== SCO0393 (Transferase) in Streptomyces coelicolor ==

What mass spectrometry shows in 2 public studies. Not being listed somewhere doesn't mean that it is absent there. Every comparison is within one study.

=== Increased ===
* 41 h vs 29 h after inoculation (after vs before phosphate depletion) [mycelium of Streptomyces coelicolor M145 from batch fermentations]: quantified only in M145 41 h (n=3)
* strain 2H1A vs wild type [Streptomyces coelicolor colonies grown on SFM agar]: 3.1-fold (n=3)
* strain 8H1B vs wild type [Streptomyces coelicolor colonies grown on SFM agar]: 1.8-fold (n=3)
* strain 9H1B vs wild type [Streptomyces coelicolor colonies grown on SFM agar]: 1.7-fold (n=3)